## Mothers against decapentaplegic homolog 1 (SMAD1) in Homo sapiens

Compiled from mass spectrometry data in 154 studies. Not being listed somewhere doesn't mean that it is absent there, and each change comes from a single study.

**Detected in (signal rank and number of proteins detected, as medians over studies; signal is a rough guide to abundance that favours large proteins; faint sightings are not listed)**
NCI-H660 cells | no. 940 of 9500 (1 study)
KCNR cells | no. 1200 of 8700 (1 study)
MAST109 cells | no. 1200 of 8700 (1 study)
Mast97 cells | no. 1200 of 8700 (1 study)
D283 Med cells | no. 1500 of 9600 (1 study)
DKFZ-BT40 cells | no. 1400 of 5600 (1 study)
endothelial cells | no. 1300 of 4300 (1 study)
PSN1 cells | no. 2000 of 8900 (1 study)
OPM-2 cells | no. 1900 of 8100 (1 study)
LP-1 cells | no. 1900 of 8100 (1 study)
DKFZ-BT66 cells | no. 1600 of 5700 (1 study)
A2780 cells | no. 1800 of 7300 (1 study)
soleus muscle | no. 1600 of 5800 (1 study)
internal thoracic artery endothelial cells | no. 1300 of 3000 (1 study)
ReN-derived astrocytes | no. 1200 of 2300 (1 study)
skin fibroblasts | no. 2100 of 7300 (2 studies, 1900 to 2200)
cortical organoids | no. 1900 of 6100 (1 study)
Ramos cells | no. 2200 of 6600 (3 studies, 2000 to 3400)
iPSC-derived neurons | no. 2500 of 7400 (2 studies, 2100 to 2800)
brain microvascular endothelial cells | no. 2000 of 4900 (5 studies, 1500 to 4900)
MKL-1 cells (Homo sapiens with Merkel cell polyomavirus) | no. 1900 of 3900 (1 study)
NALM-6 cells | no. 2800 of 8100 (1 study)
trophectoderm-like cells | no. 3000 of 8600 (1 study)
aortic smooth muscle cells | no. 2400 of 5300 (1 study)
HUVEC | no. 2900 of 7700 (2 studies, 2700 to 3100)
umbilical vein endothelial cells | no. 2500 of 5600 (2 studies, 1400 to 3700)
kidney organoids | no. 2200 of 4200 (1 study)
bronchoalveolar lavage fluid | no. 2300 of 4600 (1 study)
WaGa cells (Homo sapiens with Merkel cell polyomavirus) | no. 2200 of 4200 (1 study)
K562 cells | no. 3100 of 7900 (4 studies, 2500 to 5300)
GAMG cells | no. 2900 of 7000 (2 studies, 2300 to 3600)
HEK293 cells | no. 3100 of 7700 (9 studies, middle half 2300 to 4900)
Merkel cell carcinoma xenograft tumor (Homo sapiens with Mus musculus) | no. 3700 of 11000 (1 study)
patient-derived glioblastoma cells | no. 2400 of 4100 (1 study)
IMR-32 cells | no. 2100 of 3200 (1 study)
HEK293T cells | no. 3200 of 7400 (9 studies, middle half 3100 to 3500)
OCI-Ly1 cells | no. 3300 of 7900 (1 study)
CD34+ hematopoietic stem/progenitor cells | no. 3200 of 7000 (1 study)
Jurkat cells | no. 3500 of 8400 (3 studies, 1900 to 3800)
NT2-D1 cells | no. 2600 of 4800 (1 study)
RS4;11 cells | no. 2900 of 5800 (1 study)
RKO cells | no. 3000 of 5900 (3 studies, 1500 to 4100)
SW480 cells | no. 3600 of 8500 (2 studies, 2300 to 4900)
HCT116 cells | no. 3600 of 8300 (5 studies, 3300 to 6100)
EBC-1 cells | no. 3300 of 7100 (1 study)
HT-29 cells | no. 3900 of 9400 (2 studies, 3300 to 4500)
mobilized peripheral blood CD34+ cells | no. 3600 of 8300 (1 study)
induced neurons | no. 3700 of 8700 (2 studies, 3000 to 4500)
induced pluripotent stem cells | no. 3600 of 7900 (10 studies, middle half 2600 to 4400)
SEM cells | no. 3700 of 8100 (1 study)
Huh7 cells | no. 4000 of 9500 (2 studies, 2100 to 5900)
differentiated neural progenitor cells | no. 3200 of 5900 (1 study)
T2 cells | no. 2900 of 4700 (1 study)
HaCaT cells | no. 4100 of 9000 (2 studies, 3200 to 5000)
MOLT-4 cells | no. 3400 of 6100 (1 study)
U-87 MG cells | no. 3800 of 7400 (1 study)
H460 cells | no. 3600 of 6500 (1 study)
BT-549 cells | no. 3800 of 7000 (1 study)
dermal microvascular endothelial cells | no. 3700 of 6700 (2 studies, 3000 to 4400)
PC-3 cells | no. 4100 of 8300 (2 studies, 3400 to 4800)
embryoid bodies | no. 4500 of 9500 (1 study)
breast tumor | no. 3200 of 4700 (2 studies, 3100 to 3200)
ME-1 cells | no. 3500 of 5800 (1 study)
keratinocytes | no. 3200 of 4900 (1 study)
BE(2)-C cells | no. 4000 of 7400 (1 study)
iPSC-derived astrocytes (Homo sapiens with JC polyomavirus) | no. 4100 of 7600 (1 study)
leukemic stem/progenitor cells | no. 4200 of 7800 (1 study)
liver | no. 3600 of 5600 (4 studies, 3100 to 5400)
SH-SY5Y cells | no. 4500 of 8700 (7 studies, 1200 to 6500)
Kasumi-1 cells | no. 3700 of 5900 (1 study)
22Rv1 cells | no. 3800 of 6300 (2 studies, 3800 to 3900)
cultured cancer cells | no. 4400 of 8300 (1 study)
melanoma | no. 3400 of 4800 (1 study)
LNCaP cells | no. 3900 of 6600 (3 studies, 1500 to 4000)
HepG2 cells | no. 4400 of 8200 (5 studies, 3200 to 4800)
SK-N-BE(2) cells | no. 4000 of 6800 (2 studies, 2900 to 5100)
mesenchymal stem cells | no. 4200 of 7500 (1 study)
VL-17A cells | no. 3900 of 6100 (1 study)
LS180 cells | no. 5200 of 11000 (1 study)
cancer cell lines | no. 4200 of 7300 (1 study)
KBM-7 cells | no. 4300 of 7500 (1 study)
MIA PaCa-2 cells | no. 4200 of 6900 (2 studies, 3100 to 5300)
medulloblastoma | no. 4300 of 7200 (1 study)
SKM-1 cells | no. 4000 of 6000 (1 study)
Ishikawa cells | no. 4200 of 6800 (1 study)
MCF7 cells | no. 4700 of 8300 (3 studies, 3700 to 4700)
liver sinusoidal endothelial cells | no. 4300 of 6800 (1 study)
A549 cells | no. 4800 of 8200 (5 studies, 3000 to 6500)
patient-derived tumoroids | no. 4300 of 6600 (1 study)
embryonic stem cells | no. 4900 of 8400 (2 studies, 4100 to 5700)
lymphoma cell lines | no. 5200 of 9100 (1 study)
mesangial cells | no. 4500 of 6800 (1 study)
H441 cells | no. 4700 of 7600 (1 study)
iPSC-derived midbrain progenitor cells | no. 4500 of 6700 (1 study)
MDA-MB-231 cells | no. 4600 of 7000 (3 studies, 4300 to 6000)
BT-474 cells | no. 5000 of 8000 (2 studies, 4200 to 5800)
SW1463 cells | no. 5200 of 8600 (1 study)
iPSC-derived neural cells | no. 5100 of 8300 (1 study)
DLD-1 cells | no. 5400 of 9300 (2 studies, 5200 to 5600)
PANC-1 cells | no. 5300 of 8600 (1 study)
SW620 cells | no. 5100 of 7900 (1 study)
TEX cells | no. 4700 of 6800 (1 study)
ovarian tumor | no. 4900 of 7300 (1 study)
head and neck squamous cell carcinoma tumor | no. 5800 of 9200 (1 study)
iPSC-derived dopaminergic neurons | no. 5700 of 8800 (1 study)
MDA-MB-468 cells | no. 6500 of 11000 (1 study)
NCI-H929 cells | no. 5900 of 8500 (1 study)

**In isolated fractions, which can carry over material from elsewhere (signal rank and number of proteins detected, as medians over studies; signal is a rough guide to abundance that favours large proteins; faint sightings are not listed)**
amniotic fluid, extracellular vesicles | no. 890 of 3400 (1 study)

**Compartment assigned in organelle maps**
nucleus | U2OS cells
cytosol | NCI-H727 cells
ribosome | iNeurons

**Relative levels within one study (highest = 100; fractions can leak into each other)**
HCC1187 cells 100, BT-549 cells 48, HCC70 cells 47, SK-BR-3 cells 44, down to HCC1954 cells 33
RS4;11 cells 100, ME-1 cells 68, Kasumi-1 cells 57, SKM-1 cells 51, down to MM1 cells 13
NALM-6 cells 100, TANOUE cells 88, MN-60 cells 68, COG-LL-402h cells 65, down to MOLT-17 cells 4
HUVEC 100, induced pluripotent stem cells 14, iPSC-derived endothelial cells 10
SK-N-AS cells 100, HEK293T cells 63, Jurkat cells 51, CAL-33 cells 41
SNU-387 cells 100, Hep3B cells 69, PH5CH hepatocytes 64, HLE cells 42, down to HepG2 cells 15
K562 cells 100, HEK293 cells 69, Jurkat cells 29, GAMG cells 20, down to HepG2 cells 4
SNU-387 cells 100, PH5CH-LTm cells 78, Hep3B cells 70, PH5CM-LTb1 cells 67, down to PLC/PRF/5 cells 15

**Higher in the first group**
60 days of differentiation vs undifferentiated stem cells, in human neocortex-derived neuroepithelial stem cell cultures: 3.1x (n=3)
90 days of differentiation vs undifferentiated stem cells, in human neocortex-derived neuroepithelial stem cell cultures: 2.7x (n=3)
Ngn2-induced neurons (18 days) vs hiPSCs, in human hiPSC-derived Ngn2-induced neurons vs human hiPSCs: 3x (n=2)
day 1 vs day 0 of neuronal differentiation, in H9 human embryonic stem cells differentiating into induced neurons by NGN2 induction: 1.5x (n=2)
day 2 vs day 0 of neuronal differentiation, in H9 human embryonic stem cells differentiating into induced neurons by NGN2 induction: 1.3x (n=2)
day 4 vs day 0 of neuronal differentiation, in H9 human embryonic stem cells differentiating into induced neurons by NGN2 induction: 1.5x (n=2)
day 6 vs day 0 of neuronal differentiation, in H9 human embryonic stem cells differentiating into induced neurons by NGN2 induction: 1.4x (n=2); this study has 3 more such comparisons
iPSC 201B7 vs parental dermal fibroblasts, in human induced pluripotent stem cells 201B7 vs human dermal fibroblasts HDF1388 in culture: 5.4x (n=3)
day 10 of neuronal differentiation vs undifferentiated iPSCs, in human KOLF2.1J iPSCs differentiated into neurons in culture: 1.8x (n=5)
day 14 of neuronal differentiation vs undifferentiated iPSCs, in human KOLF2.1J iPSCs differentiated into neurons in culture: 1.9x (n=5)
day 21 of neuronal differentiation vs undifferentiated iPSCs, in human KOLF2.1J iPSCs differentiated into neurons in culture: 1.8x (n=5)
day 28 of neuronal differentiation vs undifferentiated iPSCs, in human KOLF2.1J iPSCs differentiated into neurons in culture: 1.5x (n=5)
basal-out suspension culture vs Matrigel culture, both in differentiation medium for 6 days, in human jejunal enteroids derived from adult stem cells: 3.4x (n=4)
apical-out suspension culture vs Matrigel culture, both in differentiation medium for 6 days, in human jejunal enteroids derived from adult stem cells: 2.7x (n=4)
imatinib-resistant ImR vs parental K562, both drug-free, in human K562 chronic myeloid leukemia cells and their imatinib-resistant derivative ImR: 2.1x (n=4)
A-83-01 vs no inhibitor, both with TGFb, in human LX2 hepatic stellate cells: 1.9x (n=3)
25% cell-free amniotic fluid vs none, both with TGFb, in human LX2 hepatic stellate cells: 1.8x (n=3)
dexamethasone vs solvent control, in human MM1.S multiple myeloma cells: 1.6x (n=4)
differentiated vs undifferentiated, wild type, in human SH-SY5Y neuroblastoma cells: 1.9x (n=3)

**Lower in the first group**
PeS-9 (4 µM, 48 h) vs DMSO vehicle, in human 22Rv1 prostate cancer cells: 4.5x (n=3)
prototypic OROV BeAn infection vs mock, in brain organoids derived from human induced pluripotent stem cells: 1.8x (n=3)
BT-549 triple-negative breast cancer cells vs non-tumorigenic MCF-10A cells, in human BT-549 breast cancer cells vs human MCF-10A breast epithelial cells: 2.1x (n=9)
5 µM FRB44 vs untreated, in patient-derived GNS166 glioma stem cells cultured as adherent neural stem cell cultures: 2.6x (n=4)
5 µM FRB56 vs untreated, in patient-derived GNS166 glioma stem cells cultured as adherent neural stem cell cultures: 4.3x (n=4)
replicative senescent vs proliferative cells, in human IMR90 lung fibroblasts: 2.7x (n=4)
induced hepatocytes vs iPSCs, both control, in induced hepatocytes differentiated from human iPSCs in culture vs human induced pluripotent stem cells: 1.7x (n=5)
JC polyomavirus infection (day 14) vs mock infection, in small extracellular vesicles from the supernatant of human iPSC-derived astrocytes: 1.5x (n=4)
JC polyomavirus infection (day 21) vs mock infection, in small extracellular vesicles from the supernatant of human iPSC-derived astrocytes: 1.6x (n=4)
JC polyomavirus infection (day 28) vs mock infection, in small extracellular vesicles from the supernatant of human iPSC-derived astrocytes: 2x (n=4)
day 4 of differentiation vs day 0 iPSCs, in human Ff-I01 iPSCs differentiated into hepatocyte-like cells in 2D culture: 2.2x (n=2)
day 11 of differentiation vs day 0 iPSCs, in human Ff-I01 iPSCs differentiated into hepatocyte-like cells in 2D culture: 2.3x (n=3)
day 13 of differentiation vs day 0 iPSCs, in human Ff-I01 iPSCs differentiated into hepatocyte-like cells in 2D culture: 4.6x (n=3)
day 17 of differentiation vs day 0 iPSCs, in human Ff-I01 iPSCs differentiated into hepatocyte-like cells in 2D culture: 10x (n=2)
day 21 of differentiation vs day 0 iPSCs, in human Ff-I01 iPSCs differentiated into hepatocyte-like cells in 2D culture: 5.9x (n=3)
DOT1L inhibitor plus EZH2 inhibitor vs DMSO, in human OCI-Ly18 diffuse large B cell lymphoma cells: 2x (n=4)
PC3 prostate cancer cells vs benign RWPE-1 cells, both in MEM, in human PC3 prostate cancer cells vs human RWPE-1 benign prostate epithelial cells: 1.5x (n=3)
DOT1L inhibitor plus EZH2 inhibitor vs DMSO, in human SU-DHL-6 diffuse large B cell lymphoma cells: 2.2x (n=4)
MZ1-resistant vs parental, in human SUM159 breast cancer cells: quantified only in parental (n=4)

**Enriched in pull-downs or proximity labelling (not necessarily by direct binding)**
StcE E447D pull-down vs unenriched lysate, in StcE E447D mucin pull-downs from human Capan-2 pancreatic cancer cell lysate vs human Capan-2 pancreatic cancer cell lysate: 18x (n=3)

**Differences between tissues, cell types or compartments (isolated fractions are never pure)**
microsomes vs cell lysate, in human HEK293T cells expressing cleavable epitope-tagged REEP5: 1.7x lower (n=3)
microsomes vs cell lysate, in human HEK293T cells expressing cleavable epitope-tagged SEC61b: 1.8x lower (n=3)
HepG2 cells vs PH5CH hepatocytes, in Homo sapiens: 3.6x lower (n=3)
HUVECs vs iPSCs, in Homo sapiens: 6.3x higher (n=3)

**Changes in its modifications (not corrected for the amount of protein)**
S11 phosphorylation (Q15797): vvDD-IL2 vaccinia virus infection vs mock, in human PANC-1 pancreatic carcinoma cells: 1.4x lower (n=4)
S321 phosphorylation (Q15797): 10% serum (10 min) vs untreated, in human BT-474 cells: 29x lower (n=4)
S463 phosphorylation (Q15797): 10 µM L41 (72 h) vs untreated, in human U251 glioblastoma cells: 2.4x higher (n=4)
S463 and/or S465 phosphorylation (Q15797): SARS-CoV-2 infection (24 h) vs mock, in human A549-ACE2 cells: 2.9x higher (n=3)
S465 phosphorylation (Q15797): 10% serum (10 min) vs untreated, in human cardiac myocytes (HCM) in culture: 3x higher (n=4)
S465 phosphorylation (Q15797): 10 µM L41 (72 h) vs untreated, in human U251 glioblastoma cells: 2.4x higher (n=4)